## GPIIIa, Integrin beta in Canis lupus

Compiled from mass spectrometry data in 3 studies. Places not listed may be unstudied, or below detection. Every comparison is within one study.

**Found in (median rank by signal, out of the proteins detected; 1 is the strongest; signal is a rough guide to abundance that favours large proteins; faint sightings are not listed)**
- endothelial colony-forming cells  #1800 of 7200 (1 study)
- MDCK cells (Canis lupus familiaris with Influenza A virus)  #890 of 1300 (1 study)
- SI-6 cells (Canis lupus familiaris with Influenza A virus)  #890 of 1300 (1 study)

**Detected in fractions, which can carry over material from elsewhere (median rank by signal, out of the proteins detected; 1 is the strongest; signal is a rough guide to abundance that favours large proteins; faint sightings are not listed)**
- dog uterine stromal cells, extracellular vesicles  #440 of 2200 (1 study)